## Proteus mirabilis ruvA (Holliday junction branch migration complex subunit RuvA)

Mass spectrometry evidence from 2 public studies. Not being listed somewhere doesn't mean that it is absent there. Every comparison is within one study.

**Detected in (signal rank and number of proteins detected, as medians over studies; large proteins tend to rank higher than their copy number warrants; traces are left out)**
* cultured cells  #1000 of 1700 (1 study)
* biofilm (Proteus mirabilis with Escherichia coli)  #2500 of 5300 (1 study)
* biofilm (Proteus mirabilis with Enterococcus faecalis)  #2500 of 5000 (1 study)
* biofilm (Proteus mirabilis with Escherichia coli with Enterococcus faecalis)  #2700 of 5700 (1 study)